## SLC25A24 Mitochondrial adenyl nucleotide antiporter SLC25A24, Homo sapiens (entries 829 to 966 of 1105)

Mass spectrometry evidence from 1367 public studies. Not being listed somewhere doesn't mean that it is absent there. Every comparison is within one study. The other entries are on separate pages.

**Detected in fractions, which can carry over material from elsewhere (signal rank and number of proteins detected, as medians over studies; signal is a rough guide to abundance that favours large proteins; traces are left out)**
- HEK293F cells, microsomes: rank 460 of 3500 (1 study)
- IMR-5 cells, plasma membrane: rank 530 of 4500 (1 study)
- NCCIT cells, membranes: rank 470 of 3400 (1 study)
- iPSC-derived cortical neurons, insoluble fraction: rank 470 of 3200 (1 study)
- umbilical vein endothelial cells, mitochondria: rank 450 of 2900 (1 study)
- K562 cells, mitochondria insoluble fraction: rank 460 of 2700 (1 study)
- retina, RIPA buffer extract: rank 610 of 4600 (1 study)
- iPSC-derived cardiac fibroblast matrix, decellularized extracellular matrix: rank 690 of 5700 (1 study)
- SK-BR-3 cells, membranes: rank 450 of 2500 (1 study)
- HEK293 cells, mitochondria: rank 520 of 3100 (6 studies, 25 to 760)
- fibroblasts, mitochondria-enriched membranes: rank 510 of 3100 (1 study)
- lung, soluble fraction: rank 440 of 2300 (1 study)
- blood plasma, extracellular vesicles: rank 500 of 2700 (2 studies, 460 to 550)
- Huh7 cells, polysomes: rank 330 of 1100 (1 study)
- retinal pigment epithelium, mitochondria-enriched fraction: rank 650 of 4100 (1 study)
- nasal epithelial cells, mucus: rank 650 of 4000 (1 study)
- pancreatic cancer cell lines, cell surface: rank 630 of 3600 (1 study)
- RPMI 8226 cells, cell surface: rank 580 of 2900 (2 studies, 570 to 600)
- MCF-12F cells, mitochondria: rank 500 of 2100 (1 study)
- IMR-90 cells, soluble fraction: rank 920 of 7100 (1 study)
- HCT116 cells, nucleus: rank 760 of 4700 (1 study)
- T47D cells, mitochondria: rank 530 of 2100 (1 study)
- SH-SY5Y cells, plasma membrane: rank 800 of 4600 (1 study)
- appendix, lysosome-enriched fraction: rank 550 of 2100 (1 study)
- SUP-B15 cells, cell surface: rank 580 of 2300 (1 study)
- HEK293 cells, polysome fractions 11-20: rank 590 of 2300 (1 study)
- IMR-90 cells, insoluble fraction: rank 1100 of 7300 (1 study)
- umbilical vein endothelial cells, mitochondria (Homo sapiens with Acinetobacter baumannii): rank 640 of 2600 (1 study)
- RPE1 cells, chromatin: rank 940 of 4600 (1 study)
- foreskin fibroblasts, nucleus: rank 940 of 4500 (1 study)
- cerebral cortex, synaptoneurosomes: rank 1100 of 5400 (1 study)
- myoblasts, membranes: rank 800 of 3000 (1 study)
- BEAS-2B cells, cytoplasm: rank 940 of 3800 (1 study)
- plasma cells, cell surface: rank 910 of 3500 (1 study)
- MRC-5 cells, membranes: rank 810 of 2800 (1 study)
- K562 cells, NP-40-soluble fraction: rank 1100 of 5400 (1 study)
- MDA-MB-231 cells, nucleus: rank 1100 of 4600 (1 study)
- brain microvascular endothelial cells, extracellular vesicles: rank 840 of 2900 (1 study)
- neuroblastoma xenograft, plasma membrane: rank 1100 of 4300 (1 study)
- HBEC34-KT cells, culture medium: rank 1200 of 5000 (1 study)
- A549 cells, late endosomes (Homo sapiens with Influenza A virus): rank 1500 of 7200 (1 study)
- 16HBE14o- cells, microvesicles (Homo sapiens with Mycobacteroides abscessus): rank 1300 of 4500 (1 study)
- engineered vascular tissue, ECM-enriched extract (guanidine): rank 1800 of 7800 (1 study)

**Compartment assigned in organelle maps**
- mitochondrion: U2OS cells, NCI-H1568 cells, NCI-H1975 cells, NCI-H2009 cells, NCI-H727 cells, Flp-In 293 cells, MRC-5 cells, HFFF2 cells, fibroblasts, liver, HEK293 cells, SGBS adipocytes, THP-1 cells, iNeurons, iPSC-CMs, CFBE41o- cells, A549 cells

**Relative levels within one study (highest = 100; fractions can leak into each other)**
- pancreas cancer cell lines 100, endometrium cancer cell lines 98, autonomic ganglia cancer cell lines 94, thyroid cancer cells 78, down to haematopoietic and lymphoid cancer cell lines 25
- MCF7 cells 100, HCC70 cells 77, BT-549 cells 53, HCC1954 cells 48, down to HCC1569 cells 27
- MCF7 cells 100, BT-20 cells 77, HCC38 cells 67, CAL-51 cells 66, down to T47D cells 40
- Kupffer cells 100, hepatic stellate cells 33, liver sinusoidal endothelial cells 27, hepatocytes 1
- foreskin fibroblasts 100, induced pluripotent stem cells 44, embryoid bodies 43
- ECRF24 cells 100, Caki-1 cells 52, A-498 cells 45, ACHN cells 35, down to Caki-2 cells 20
- SUP-B15 cells cell surface 100, BV-173 cells cell surface 54, RS4;11 cells cell surface 28, TOM-1 cells cell surface 19, down to KOPN-8 cells cell surface 4
- SKM-1 cells 100, THP-1 cells 97, ME-1 cells 96, ML-2 cells 94, down to SD-1 cells 4
- RPMI-7951 cells 100, SK-MEL-3 cells 62, A375 cells 41, G-361 cells 38, down to SK-MEL-1 cells 24
- COG-LL-355h cells 100, TALL-104 cells 97, TMD5 cells 84, Kasumi-10 cells 79, down to TANOUE cells 14
- SU.86.86 cells 100, TT cells 39, COR-L24 cells 21
- foreskin fibroblasts 100, embryonic stem cells 32, 2102Ep cells 16
- Caco-2 cells membranes 100, PNT2 cells membranes 58, SK-BR-3 cells membranes 29
- iPSC-derived endothelial cells 100, HUVEC 52, induced pluripotent stem cells 30
- fractions of trophectoderm stem cells: nanovesicles 100, whole 31, extracellular vesicles 13
- SK-N-AS cells 100, CAL-33 cells 70, HEK293T cells 43, Jurkat cells 24
- RPE1 cells 100, U2OS cells 60, HEK293T cells 58, HCT116 cells 46
- SNU-182 cells 100, HuH-6 cells 43, HLF cells 42, PH5CH hepatocytes 41, down to Huh7 cells 14
- MCF7 cells 100, A431 cells 76, LPS141 cells 62, BLM cells 52, down to Jurkat cells 16
- Panc 10.05 cells 100, HPAC cells 87, AsPC-1 cells 58, SW1990 cells 48, down to MIA PaCa-2 cells 16
- SNU-182 cells 100, PH5CM-LTb1 cells 46, Huh-6 cells 43, HLF cells 42, down to Huh7 cells 14
- GIN8 cells 100, GIN31 cells 82, astrocytes 61, GIN28 cells 46
- GIN8 cells membranes 100, GIN31 cells membranes 74, astrocytes membranes 66, GIN28 cells membranes 45
- KURAMOCHI cells 100, JHOC-5 cells 72, IGROV1 cells 63, OVSAHO cells 62, down to A2780 cells 20
- fractions of HEK293T cells: whole 100, SEC61b-positive ER membrane vesicles 91, microsomes 47
- fractions of MDA-MB-231 cells: motile vesicles 100, blebbisomes 70, large extracellular vesicles 25, small extracellular vesicles 1

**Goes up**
- PeS-9 (4 µM, 48 h) vs DMSO vehicle [human 22Rv1 prostate cancer cells]: 1.5x (n=3)
- adrenocortical tumour vs normal adrenal tissue [adrenal gland tissue from children]: 1.6x (n=32)
- 24 h after induction vs uninduced, both DMSO vehicle [chromatin fraction of human BLaER1 cells]: 2.2x (n=3)
- ARDS vs healthy control [sorted CD14++CD16- classical blood monocytes of adults]: 2.2x (n=4)
- adipogenic differentiation (14 days) vs undifferentiated [human bone marrow-derived mesenchymal stromal cells expanded in culture]: 2.4x (n=5)
- AML1-ETO-positive vs AML1-ETO-negative AML [CD34+ bone marrow cells from adults with acute myeloid leukemia]: 2.5x (n=4)
- doxycycline-induced EWSR1-ERG knockdown vs untreated [human CHLA-25 Ewing sarcoma cells with doxycycline-inducible EWSR1-ERG shRNA]: 1.7x (n=3)
- differentiated cells vs stem cells [differentiated epithelial cells of human colon organoids grown in vitro vs stem cells of human colon organoids grown in vitro]: 1.9x (n=3)
- STM METTL3 inhibitor vs DMSO [cultured human cells]: 1.3x (n=4)
- 60 days of differentiation vs undifferentiated stem cells [human neocortex-derived neuroepithelial stem cell cultures]: 1.8x (n=3)
- 90 days of differentiation vs undifferentiated stem cells [human neocortex-derived neuroepithelial stem cell cultures]: 1.5x (n=3)
- 120 days of differentiation vs undifferentiated stem cells [human neocortex-derived neuroepithelial stem cell cultures]: 1.8x (n=2)
- embryoid body differentiation vs undifferentiated stem cells [embryoid bodies differentiated from human H9 embryonic stem cells vs human H9 embryonic stem cells]: 1.5x (n=3)
- embryoid body differentiation vs undifferentiated stem cells [embryoid bodies differentiated from human HS980 embryonic stem cells vs human HS980 embryonic stem cells]: 1.4x (n=3)
- Barrett's esophagus vs normal esophagus [esophageal biopsies from humans]: 2.7x (n=5)
- doxycycline-induced EWSR1-ERG knockdown vs untreated [human EW-3 Ewing sarcoma cells with doxycycline-inducible EWSR1-ERG shRNA]: 1.8x (n=3)
- neoplastic parenchyma vs histologically healthy acinar parenchyma [microdissected parenchymal regions of pancreas from pancreatic ductal adenocarcinoma patients]: 3.5x (n=9)
- STIL vs FOXJ1-negative epithelium [laser-microdissected epithelial cells from human fallopian tube lesions and high-grade serous carcinoma]: 1.6x (n=8)
- p53 signature vs FOXJ1-negative epithelium [laser-microdissected epithelial cells from human fallopian tube lesions and high-grade serous carcinoma]: 1.7x (n=5)
- YRDC knockdown vs control knockdown, both in high threonine medium [human GSC456 glioblastoma stem cells]: 1.3x (n=4)
- gefitinib-resistant HCC827/GR vs parental HCC827 [human HCC827 lung adenocarcinoma cells]: 1.6x (n=3)
- MRPS31 knockout vs wild type [human HEK293 cells]: 1.9x (n=4)
- ATP5F1B knockout vs wild type [human HEK293 cells]: 2.2x (n=3)
- SDHA knockout vs control [human HEK293 cells]: 1.8x (n=3)
- hypoxia (1% O2, 1 week) vs normoxia (21% O2) [human HEK293 wild-type cells]: 1.6x (n=3)
- chronic heat stress 39 °C for 4 days vs 37 °C, wild type [human HEK293T cells]: 1.7x (n=3)
- chronic heat stress 39 °C for 4 days vs 37 °C, Hsp90α knockout [human HEK293T cells]: 1.8x (n=3)
- chronic heat stress 39 °C for 4 days vs 37 °C, Hsp90β knockout [human HEK293T cells]: 1.7x (n=3)
- high-dose deoxynivalenol vs DMSO vehicle [differentiated human HepaRG hepatocyte-like cells]: 1.5x (n=4)
- day 12 of hepatogenic differentiation vs day 0 undifferentiated [human induced pluripotent stem cells undergoing hepatogenic differentiation]: 2.2x (n=4)
- day 12 of HC3X differentiation vs day 0 undifferentiated [human induced pluripotent stem cells undergoing hepatogenic differentiation]: 2.2x (n=4)
- day 20 of HC3X differentiation vs day 0 undifferentiated [human induced pluripotent stem cells undergoing hepatogenic differentiation]: 2.6x (n=4)
- venetoclax-azacitidine resistant subline vs parental [human HL-60 acute myeloid leukemia cells]: 1.6x (n=4)
- Torin2 (24 h) vs DMSO [human HMC3 microglial cells]: 1.5x (n=3)
- PHD2 and GSTP1 double knockout vs control [human HT29 colorectal cancer cells]: 1.8x (n=3)
- PRDX6 siRNA vs non-targeting siRNA, in senescent cells [ionizing radiation-induced senescent human hTERT RPE-1 cells]: 1.9x (n=8)
- MERS-CoV infection (24 h) vs mock [human Huh7 hepatoma cells]: 1.4x (n=3)
- replicative senescent vs proliferative, both ATP-supplemented [NP-40-insoluble fraction of human IMR90 lung fibroblasts]: 1.7x (n=4)
- induced hepatocytes vs iPSCs, both control [induced hepatocytes differentiated from human iPSCs in culture vs human induced pluripotent stem cells]: 2.8x (n=5)
- Ngn2-induced neurons (18 days) vs hiPSCs [human hiPSC-derived Ngn2-induced neurons vs human hiPSCs]: 2.3x (n=2)
- day 6 vs day 0 of neuronal differentiation [H9 human embryonic stem cells differentiating into induced neurons by NGN2 induction]: 1.5x (n=2)
- day 8 vs day 0 of neuronal differentiation [H9 human embryonic stem cells differentiating into induced neurons by NGN2 induction]: 1.7x (n=2)
- day 10 vs day 0 of neuronal differentiation [H9 human embryonic stem cells differentiating into induced neurons by NGN2 induction]: 1.8x (n=2)
- day 12 vs day 0 of neuronal differentiation [H9 human embryonic stem cells differentiating into induced neurons by NGN2 induction]: 1.8x (n=2); this study has 2 more such comparisons
- 9 days of differentiation vs undifferentiated iPSCs [human iPSC-derived NGN2-induced glial-free excitatory neurons (igNeurons) differentiated from iPSCs]: 3.3x (n=3)
- day 40 neurons vs undifferentiated iPSCs [human iPSC-derived NGN2-induced glial-free excitatory neurons (igNeurons) differentiated from iPSCs]: 2.4x (n=3)
- day 7 of neuronal induction vs undifferentiated iPSCs [human iPSC-derived cells carrying doxycycline-inducible NGN2, cultured feeder-free]: 1.8x (n=3)
- day 14 of neuronal induction vs undifferentiated iPSCs [human iPSC-derived cells carrying doxycycline-inducible NGN2, cultured feeder-free]: 1.8x (n=3)
- aneurysm tissue without thrombus vs control aorta [infrarenal abdominal aorta tissue from human adults]: 1.8x (n=5)
- iPSC-derived endothelial cells (day 21) vs undifferentiated iPSCs [human iPSC-derived endothelial cells vs human induced pluripotent stem cells]: 3.4x (n=3)
- day 17 of differentiation vs day 0 [human induced pluripotent stem cells differentiated into keratinocytes in culture]: 2.7x (n=5)
- day 3 of neuronal differentiation vs undifferentiated iPSCs [human KOLF2.1J iPSCs differentiated into neurons in culture]: 1.7x (n=5)
- day 7 of neuronal differentiation vs undifferentiated iPSCs [human KOLF2.1J iPSCs differentiated into neurons in culture]: 5.2x (n=5)
- day 10 of neuronal differentiation vs undifferentiated iPSCs [human KOLF2.1J iPSCs differentiated into neurons in culture]: 5.1x (n=5)
- day 14 of neuronal differentiation vs undifferentiated iPSCs [human KOLF2.1J iPSCs differentiated into neurons in culture]: 4.8x (n=5); this study has 2 more such comparisons
- day 3 vs day 0 of doxycycline-induced NGN3 differentiation [human NGN3-inducible iPSC-derived neurons (NGN3m line) differentiated in culture]: 1.7x (n=3)
- day 5 vs day 0 of doxycycline-induced NGN3 differentiation [human NGN3-inducible iPSC-derived neurons (NGN3m line) differentiated in culture]: 3.1x (n=3)
- day 5 vs day 3 of doxycycline-induced NGN3 differentiation [human NGN3-inducible iPSC-derived neurons (NGN3m line) differentiated in culture]: 1.8x (n=3)
- day 4 of differentiation vs day 0 iPSCs [human Ff-I01 iPSCs differentiated into hepatocyte-like cells in 2D culture]: 2.5x (n=2)
- day 7 of differentiation vs day 0 iPSCs [human Ff-I01 iPSCs differentiated into hepatocyte-like cells in 2D culture]: 4x (n=3)
- day 9 of differentiation vs day 0 iPSCs [human Ff-I01 iPSCs differentiated into hepatocyte-like cells in 2D culture]: 4.2x (n=3)
- day 11 of differentiation vs day 0 iPSCs [human Ff-I01 iPSCs differentiated into hepatocyte-like cells in 2D culture]: 4.3x (n=3); this study has 3 more such comparisons
- basal-out suspension culture vs Matrigel culture, both in differentiation medium for 6 days [human jejunal enteroids derived from adult stem cells]: 1.7x (n=4)
- apical-out suspension culture vs Matrigel culture, both in differentiation medium for 6 days [human jejunal enteroids derived from adult stem cells]: 2.3x (n=4)
- chronic BRAF-inhibitor resistant vs parental, both DMSO-treated [human K029A melanoma cells]: 2.5x (n=3)
- PMA vs untreated, in SNORD127-inactivated cells [human K562 cells with SNORD127 gene inactivated]: 1.7x (n=3)
- PMA vs untreated, in SNORD98-inactivated cells [human K562 cells with SNORD98 gene inactivated]: 1.7x (n=4)
- PMA vs untreated, in SNORD91A-inactivated cells [human K562 cells with SNORD91A gene inactivated]: 1.9x (n=4)